# COASY, BHLH domain-containing protein, Felis catus [A0A2I2V4V8]

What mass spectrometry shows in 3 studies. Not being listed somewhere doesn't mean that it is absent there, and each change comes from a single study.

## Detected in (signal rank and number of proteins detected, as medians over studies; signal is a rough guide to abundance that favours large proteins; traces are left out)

- oocytes | rank 450 of 3200 (1 study)
- skeletal muscle | rank 930 of 2100 (1 study)
- renal medulla | rank 1400 of 2400 (1 study)